Title: Arabidopsis thaliana At1g73390 (At1g73390)

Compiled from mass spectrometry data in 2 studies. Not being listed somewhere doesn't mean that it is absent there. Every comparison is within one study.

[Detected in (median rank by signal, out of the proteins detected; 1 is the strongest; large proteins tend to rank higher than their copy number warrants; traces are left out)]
- leaf epidermis (Arabidopsis thaliana with Fusarium graminearum): #1900 of 3600 (1 study)
- leaf epidermis: #1900 of 3700 (1 study)

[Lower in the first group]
- 150 mM NaCl for 2 days vs untreated, in Col-0 — seedlings of Arabidopsis thaliana Col-0 — quantified only in Col-0 control (n=3)